== Drosophila melanogaster MIP06432p1 (Dmel\CG34325) ==

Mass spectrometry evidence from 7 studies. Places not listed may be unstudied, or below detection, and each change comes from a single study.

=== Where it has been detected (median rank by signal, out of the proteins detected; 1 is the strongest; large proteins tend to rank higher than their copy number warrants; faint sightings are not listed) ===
  testis  #1600 of 5700 (1 study)
  larva  #1900 of 5100 (2 studies, 1600 to 2100)
  male accessory gland  #1000 of 1500 (1 study)
  female reproductive tract  #1100 of 1700 (1 study)
  head  #2300 of 5300 (3 studies, 2000 to 2600)